Title: BUD17, Putative pyridoxal kinase BUD17, Saccharomyces cerevisiae [P53727]

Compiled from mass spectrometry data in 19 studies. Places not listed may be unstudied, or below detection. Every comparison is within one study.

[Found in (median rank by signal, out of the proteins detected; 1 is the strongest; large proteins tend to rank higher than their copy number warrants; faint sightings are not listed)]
  cultured cells	#2300 of 3900 (17 studies, middle half 2100 to 2600)

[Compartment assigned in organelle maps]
  cytosol	yeast cells

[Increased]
  desiccated and rehydrated soluble fraction vs total lysate [clarified lysate of Saccharomyces cerevisiae BY4742 cells from log-phase culture]: 1.7× (n=3)

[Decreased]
  ethanol vs glucose as carbon source, wild type [Saccharomyces cerevisiae cells]: quantified only in WT glucose (n=4)

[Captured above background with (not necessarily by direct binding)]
  microcystin-LR beads (rapamycin-treated cells) vs empty beads [pull-downs from Saccharomyces cerevisiae cell lysates]: 2.4× (n=3)
  microcystin-LR beads (exponentially growing cells) vs empty beads [pull-downs from Saccharomyces cerevisiae cell lysates]: 3× (n=3)